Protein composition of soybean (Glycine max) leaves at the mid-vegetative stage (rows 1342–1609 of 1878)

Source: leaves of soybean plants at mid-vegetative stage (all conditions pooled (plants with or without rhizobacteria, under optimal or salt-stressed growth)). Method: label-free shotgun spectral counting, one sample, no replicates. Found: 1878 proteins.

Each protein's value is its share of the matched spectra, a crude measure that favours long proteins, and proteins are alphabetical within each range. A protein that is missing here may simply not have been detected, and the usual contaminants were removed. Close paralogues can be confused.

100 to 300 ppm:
symbol	accession	protein
A0A0R0HLZ4	A0A0R0HLZ4	3-dehydroquinate synthase, chloroplastic
accA-3	Q9LLQ8	acetyl-CoA carboxytransferase
AT-1SNBP	Q93YH8	HMG I/Y like protein
C6SY48	C6SY48	Glutathione peroxidase
C6T266	C6T266	Thioredoxin domain-containing protein
C6THM0	C6THM0	Maf-like protein
COX2	Q02226	Cytochrome c oxidase subunit 2, mitochondrial
CRK5	A0A0R4J2L4	Cysteine-rich receptor-like protein kinase
CYP97C10	I1N3W7	Protein LUTEIN DEFICIENT 5, chloroplastic
DHAR1	I1LFD6	DHAR class glutathione S-transferase
EF1BGAMMA4	I1MQS6	EF1Bgamma class glutathione S-transferase
FAD8.2	C6T7L5	Chloroplast fatty acid desaturase 8
GLYII-6	I1M2S7	persulfide dioxygenase
Glyma.07G195900	A0A3P8MS07	Vesicle-fusing ATPase
GLYMA_03G260900	I1JS37	Uncharacterized protein
GLYMA_06G118000	I1KAF2	NAD(P)H-quinone oxidoreductase subunit M, chloroplastic
GLYMA_07G130200	I1KJW4	Uncharacterized protein
GLYMA_08G133800	A0A0R0IVU0	Ras-related protein Rab11A
GLYMA_08G348200	I1KZ37	Wound-induced basic protein
GLYMA_09G097700	I1L2D3	VAMP-like protein YKT61
GLYMA_11G152400	I1LLA7	NAD(P)H dehydrogenase (quinone)
GLYMA_13G075200	A0A368UJT5	Serine carboxypeptidase-like 18
GLYMA_13G237800	I1M223	40S ribosomal protein S6
GLYMA_16G023700	K7MET7	Importin N-terminal domain-containing protein
GLYMA_16G045000	A0A0R0FLF0	Xyloglucan endotransglucosylase/hydrolase
GLYMA_18G005800	K7MP81	Bifunctional inhibitor/plant lipid transfer protein/seed storage helical domain-containing protein
GLYMA_18G072500	K7MQF1	DNA damage-inducible protein 1
GLYMA_19G067800	I1N7B1	HIT domain-containing protein
GSA1	P45621	Glutamate-1-semialdehyde 2,1-aminomutase, chloroplastic
GSTU28	A0A0B5E2K6	glutathione transferase
GSTU41	Q9FQE8	Glutathione S-transferase
HB1	I1LJI1	Anaerobic nitrite reductase Hb1
HSP90A2	I1MPI1	Histidine kinase/HSP90-like ATPase domain-containing protein
I1JYI1	I1JYI1	Sigma 54 modulation/S30EA ribosomal protein C-terminal domain-containing protein
IDH1	Q06197	Isocitrate dehydrogenase [NADP]
LOC100170726	B0M195	Peroxisomal short-chain dehydrogenase/reductase family protein
LOC100170736	I1KRU6	(S)-2-hydroxy-acid oxidase
LOC100305381	C6ZJY9	Serine hydroxymethyltransferase
LOC100305477	C6SV85	V-type proton ATPase subunit G
LOC100305531	C6SVI1	V-type proton ATPase subunit F
LOC100305583	C6SVR2	60S ribosomal protein L31
LOC100305747	I1MBW2	H15 domain-containing protein
LOC100305843	I1L950	peptidylprolyl isomerase
LOC100305857	I1LBK9	PITH domain-containing protein
LOC100305955	A0A0R4J5C6	Glutaredoxin domain-containing protein
LOC100306058	I1JYG3	Large ribosomal subunit protein uL6 alpha-beta domain-containing protein
LOC100306064	I1L8S1	40S ribosomal protein S23
LOC100306111	C6SY14	NADH-ubiquinone oxidoreductase 21kDa subunit N-terminal domain-containing protein
LOC100306258	C6SYN5	inorganic diphosphatase
LOC100306266	C6SYP6	30S ribosomal protein 3, chloroplastic
LOC100306272	I1JGV5	Cytochrome c oxidase subunit
LOC100306308	I1L1X6	Large ribosomal subunit protein uL18c
LOC100306318	C6SYW6	40S ribosomal protein S27
LOC100306364	I1JHP9	CBS domain-containing protein
LOC100306378	C6SZ46	2-C-methyl-D-erythritol 2,4-cyclodiphosphate synthase
LOC100306479	A0A0R0FHG0	Bifunctional inhibitor/plant lipid transfer protein/seed storage helical domain-containing protein
LOC100306505	C6SZN6	UspA domain-containing protein
LOC100306550	C6SZU9	V-type proton ATPase subunit G
LOC100306590	C6T020	Glutathione peroxidase
LOC100499715	I1LMS5	Ribosomal protein
LOC100499793	A0A0R0HC62	Uncharacterized protein
LOC100499806	I1K3L8	REF/SRPP-like protein
LOC100499810	C6SWX1	40S ribosomal protein S25
LOC100499889	C6SXV0	Large ribosomal subunit protein eL14 domain-containing protein
LOC100499959	C6SYN1	50S ribosomal protein L31
LOC100499968	C6SYR7	(S)-ureidoglycine aminohydrolase cupin domain-containing protein
LOC100500009	A0A0R0HID3	KOW domain-containing protein
LOC100500032	C6SZJ2	ATP synthase subunit d, mitochondrial
LOC100500104	I1LDZ4	DUF3700 domain-containing protein
LOC100500111	I1JMI6	UMP-CMP kinase
LOC100500247	C6T151	Proton gradient regulation 5
LOC100500282	C6T189	Transmembrane protein
LOC100500283	A0A0R0FWT8	peptidylprolyl isomerase
LOC100500353	K7MQT5	Imidazole glycerol phosphate synthase hisHF
LOC100500372	C6T1J0	Ferredoxin
LOC100500408	I1LWE3	Uncharacterized protein
LOC100500557	I1JFS5	Protein LHCP TRANSLOCATION DEFECT
LOC100500610	I1MS47	Peroxiredoxin Q, chloroplastic
LOC100500660	C6T2E5	GRAM domain-containing protein
LOC100527187	C6T3K0	RRM domain-containing protein
LOC100527418	I1JJT2	GOLD domain-containing protein
LOC100527505	C6T4J1	Protein groES
LOC100527924	I1JGM7	Phthiocerol/phthiodiolone dimycocerosyl transferase C-terminal domain-containing protein
LOC100775219	K7LBF4	Beta-glucosidase
LOC100775624	C6TCD9	PII protein
LOC100776220	K7KWT9	RRM domain-containing protein
LOC100777009	I1MRW8	S-adenosylmethionine synthase
LOC100777628	A0A0R0FUV4	RNA helicase
LOC100777692	I1J8M6	GDP-mannose 4,6-dehydratase
LOC100777767	A0A0R4J626	Uncharacterized protein
LOC100777981	C6SXG5	Succinate dehydrogenase subunit 6, mitochondrial
LOC100778103	I1JQZ6	Peptidase C1A papain C-terminal domain-containing protein
LOC100778198	I1MD00	Nucleosome assembly protein
LOC100778286	I1JQ15	Uncharacterized protein
LOC100778626	A0A0R0F8K4	Uncharacterized protein
LOC100778754	I1MQL3	Uncharacterized protein
LOC100779162	A0A0R0HSC1	U2A'/phosphoprotein 32 family A C-terminal domain-containing protein
LOC100779195	I1JW18	Protein MAINTENANCE OF PSII UNDER HIGH LIGHT 1
LOC100779210	K7KQP0	ACT domain-containing protein
LOC100779657	I1J932	Thioredoxin-like protein HCF164, chloroplastic
LOC100779769	I1KB73	tRNA-binding domain-containing protein
LOC100780391	C6T7F3	Adenosine kinase
LOC100780483	I1K9R1	argininosuccinate lyase
LOC100780773	I1L5Z7	V-type proton ATPase subunit
LOC100780801	I1JX24	Uncharacterized protein
LOC100780886	C6TAW8	Uncharacterized protein
LOC100781232	I1KNG6	leucine--tRNA ligase
LOC100781568	I1K9R6	NADPH--cytochrome P450 reductase
LOC100781892	C6TKG0	Eukaryotic translation initiation factor isoform 4E
LOC100781922	I1K974	Uncharacterized protein
LOC100782333	I1MMI6	60S ribosomal protein L13
LOC100783020	I1KHL2	Calcineurin-like phosphoesterase domain-containing protein
LOC100783173	I1JZP0	malate dehydrogenase
LOC100783267	C6SZA9	Bet v I/Major latex protein domain-containing protein
LOC100783691	I1NF54	anthranilate synthase
LOC100783783	I1L1J3	Nucleosome assembly protein
LOC100784072	I1KB92	Alpha-galactosidase
LOC100784099	C6TAN4	protein-synthesizing GTPase
LOC100784385	I1JT53	Aldehyde oxidase GLOX
LOC100784891	I1JN67	Methyltransferase type 11 domain-containing protein
LOC100784939	I1LQB0	peptidylprolyl isomerase
LOC100785356	K7L6N1	Large ribosomal subunit protein uL6 N-terminal domain-containing protein
LOC100785725	I1J9H6	cysteine desulfurase
LOC100786021	I1KC82	CBBY-like protein
LOC100786533	I1K9A0	Eukaryotic translation initiation factor 3 subunit L
LOC100786582	K7MIQ9	Clp R domain-containing protein
LOC100786882	I1NI06	RRM domain-containing protein
LOC100787210	I1LN30	Adenosylhomocysteinase
LOC100787600	I1KSC8	TOG domain-containing protein
LOC100788184	A0A0R0GAV8	Acyl-CoA dehydrogenase IBR3
LOC100788673	I1M0C6	Clathrin light chain
LOC100789252	I1KXQ8	Uncharacterized protein
LOC100789296	I1JGR4	MI domain-containing protein
LOC100789705	I1NFS4	ATP synthase subunit beta
LOC100790270	I1LVS0	Mitochondrial outer membrane protein porin 6
LOC100790952	I1LYN0	Succinate--CoA ligase
LOC100791600	I1JNR3	Elongation factor Tu
LOC100791634	I1LKU4	MAR-binding filament-like protein 1-1
LOC100791934	I1JGA0	Calcium-transporting ATPase
LOC100793186	I1JPP8	histidine--tRNA ligase
LOC100793575	I1NJ39	CTLH domain-containing protein
LOC100793741	I1JU07	J domain-containing protein
LOC100794537	I1J9N4	Ras-related protein RABH1b
LOC100794937	I1JM69	40S ribosomal protein S8
LOC100795521	I1K526	demethylphylloquinone reductase
LOC100795756	A0A0R4J3S5	RNA helicase
LOC100795901	C6TJW6	Phytocyanin domain-containing protein
LOC100796371	I1N898	Tubulin alpha chain
LOC100797267	I1NJ46	Importin subunit alpha
LOC100797326	C6T8I5	TauD/TfdA-like domain-containing protein
LOC100797399	C6TBY0	60S ribosomal protein L7a
LOC100798036	C6TF91	Uncharacterized protein
LOC100798079	I1L4J2	Uncharacterized protein
LOC100798111	A0A0R0I5G1	valine--tRNA ligase
LOC100798132	I1N5S4	Photosystem I assembly factor PSA3, chloroplastic
LOC100798303	A0A0R0F511	S1 motif domain-containing protein
LOC100798372	C6TBU3	Translocon Sec61/SecY plug domain-containing protein
LOC100798467	I1JCG8	Ferredoxin--NADP reductase, chloroplastic
LOC100798787	I1MU40	Sucrose-phosphate synthase
LOC100798788	I1L1R1	Strictosidine synthase conserved region domain-containing protein
LOC100798822	K7MU75	RCK N-terminal domain-containing protein
LOC100798971	I1MUX7	Monocopper oxidase-like protein SKU5
LOC100798975	I1L5Z2	Aldose 1-epimerase
LOC100799031	I1JUR2	BURP domain-containing protein
LOC100799358	C6T7V6	Triosephosphate isomerase, chloroplastic
LOC100800401	C6TFS4	Heat shock factor binding protein
LOC100801216	I1KH83	NAD(P)-binding domain-containing protein
LOC100801514	I1LIN2	WIT1/2 N-terminal helical bundle domain-containing protein
LOC100801556	I1M513	POTRA domain-containing protein
LOC100801598	A0A0R0GA69	Aspartic proteinase
LOC100801962	I1KYX9	2Fe-2S ferredoxin-type domain-containing protein
LOC100802840	I1KSW9	Alpha-galactosidase
LOC100803191	C6TIK4	ACT domain-containing protein ACR
LOC100803230	I1MRT3	Galactokinase
LOC100803415	A0A0R0HSV6	Protein translocase subunit SecA
LOC100803419	I1JCJ8	Uncharacterized protein
LOC100803556	I1JA95	Plectin/eS10 N-terminal domain-containing protein
LOC100803600	A0A0R0HYJ0	acylaminoacyl-peptidase
LOC100803725	I1KVM9	DUF1995 domain-containing protein
LOC100803824	I1JSX4	AAA+ ATPase domain-containing protein
LOC100804036	I1M4L7	Beta-galactosidase
LOC100804190	I1K380	LysM domain-containing protein
LOC100804718	I1K383	NAD-dependent epimerase/dehydratase domain-containing protein
LOC100804748	I1M6R8	peptide-methionine (S)-S-oxide reductase
LOC100804776	I1KSX0	60S acidic ribosomal protein P3
LOC100804938	I1KH71	Acetyltransferase component of pyruvate dehydrogenase complex
LOC100805018	I1N3P6	acyl-CoA hydrolase
LOC100805399	I1JRS4	J domain-containing protein
LOC100805465	I1M608	Ribulose bisphosphate carboxylase/oxygenase activase, chloroplastic
LOC100805519	C6TLV6	Small ribosomal subunit protein eS1
LOC100805543	I1JJE0	peptidylprolyl isomerase
LOC100805621	I1K6N2	Uncharacterized protein
LOC100805680	A0A0R0FL97	Uncharacterized protein
LOC100806152	C6TLE4	DUF6817 domain-containing protein
LOC100806168	I1KBF7	Carbamoyl phosphate synthase small chain, chloroplastic
LOC100806260	I1N4X6	Ribosomal protein eL8/eL30/eS12/Gadd45 domain-containing protein
LOC100806710	A0A0R0GHB3	Uncharacterized protein
LOC100806905	I1MGB0	Small ribosomal subunit protein bS1c
LOC100807007	I1LG61	Beta-adaptin-like protein
LOC100807101	C6TE57	1,4-dihydroxy-2-naphthoyl-CoA synthase
LOC100807341	C6T7Y1	Actin
LOC100807564	I1NFY2	S-methyl-5-thioribose kinase
LOC100807752	I1M2M2	Dynamin-related protein 3A
LOC100808248	I1NFX6	Sialate O-acetylesterase domain-containing protein
LOC100808288	I1M324	MORF/ORRM1/DAG-like MORF domain-containing protein
LOC100808771	I1NFX7	D-3-phosphoglycerate dehydrogenase
LOC100809292	I1LIK8	isoleucine--tRNA ligase
LOC100809400	C6TI51	NADP-dependent oxidoreductase domain-containing protein
LOC100809534	I1K565	Ribonuclease
LOC100809547	I1LYU9	Arginine biosynthesis bifunctional protein ArgJ, chloroplastic
LOC100809861	K7LSH9	methionine--tRNA ligase
LOC100809896	I1M329	EF-hand domain-containing protein
LOC100809988	I1JGY9	Peptidase A1 domain-containing protein
LOC100810397	I1NDA5	phosphoglucomutase (alpha-D-glucose-1,6-bisphosphate-dependent)
LOC100810515	I1JDI2	DUF7734 domain-containing protein
LOC100810571	C6T7J8	Thylakoid membrane protein slr0575
LOC100810738	K7MYR3	Suppressor of forked domain-containing protein
LOC100810929	C6T8G2	Acidic endochitinase
LOC100811081	I1JKC3	Malic enzyme
LOC100811178	C6TKK5	small monomeric GTPase
LOC100811247	I1JE07	caffeoyl-CoA O-methyltransferase
LOC100811253	I1JIH4	protein disulfide-isomerase
LOC100811263	I1LAW6	Eukaryotic translation initiation factor 3 subunit M
LOC100811402	H2D5S3	Malate dehydrogenase
LOC100812162	I1LKY8	Rieske domain-containing protein
LOC100812934	C6TEA3	RRM domain-containing protein
LOC100813194	A0A0R0IIZ3	Beta-glucosidase
LOC100813266	C6TF22	Actin-related protein 7
LOC100814163	I1LUR9	Photosynthetic NDH subunit of lumenal location 3, chloroplastic
LOC100814341	I1LUC3	Protein THYLAKOID FORMATION1, chloroplastic
LOC100815142	I1L739	Peroxidase
LOC100815229	A0A0R0K188	D-cysteine desulfhydrase
LOC100815328	I1JDK1	4a-hydroxytetrahydrobiopterin dehydratase
LOC100815377	A0A0R4J5X9	Succinate dehydrogenase [ubiquinone] iron-sulfur subunit, mitochondrial
LOC100815508	I1L332	proline--tRNA ligase
LOC100815773	I1KA68	Uncharacterized protein
LOC100816053	I1JE17	Glycosyltransferase
LOC100816085	G0Z354	Violaxanthin de-epoxidase 1
LOC100816111	I1LQR4	Uncharacterized protein
LOC100816288	I1JZH6	Uncharacterized protein
LOC100816406	I1JBS3	Glycine-rich protein
LOC100816614	I1LG65	Mg-protoporphyrin IX chelatase
LOC100817607	I1KNV7	phosphoribosylformylglycinamidine cyclo-ligase
LOC100817706	A0A0R0ELF0	phosphoglucomutase (alpha-D-glucose-1,6-bisphosphate-dependent)
LOC100818012	I1LEX5	Ubiquitin receptor RAD23
LOC100818300	I1KWE5	RRM domain-containing protein
LOC100818544	I1LCI1	Chaperonin CPN60-2, mitochondrial
LOC100818844	C6TNN4	Mitochondrial import inner membrane translocase subunit
LOC100819391	I1J9E4	KOW domain-containing protein
LOC100819617	K7LGW1	fumarate hydratase
LOC100819698	C6TC36	Peptidase A1 domain-containing protein
LOC100819858	C6TMM7	Mitochondrial import receptor subunit TOM20
LOC100819913	I1KP26	Magnesium-protoporphyrin IX methyltransferase C-terminal domain-containing protein
LOC100819919	I1KPF0	monodehydroascorbate reductase (NADH)
LOC100820408	I1KBM3	Uncharacterized protein
LOC100820495	I1LCJ1	ATP-dependent 6-phosphofructokinase
LOC100820521	K7MXZ0	GrpE protein homolog
LOC547945	I1K1P2	Large ribosomal subunit protein uL22c
LOX10	K7L7J7	Lipoxygenase
P50346	P50346	Large ribosomal subunit protein uL10
PGM	A0A0R0K672	Phosphoglycerate mutase-like protein
Q948P5	Q948P5	Ferritin-4, chloroplastic
sas3	Q14SM9	Asparagine synthetase [glutamine-hydrolyzing]
SGF14e	E9KNA7	SGF14e
SLTI114	I1JBW7	Matrix metalloproteinase
SMT2-2	D2D5G4	Methyltransferase
TIL'	Q38JE0	Temperature-induced lipocalin
TUBB2	P12460	Tubulin beta-2 chain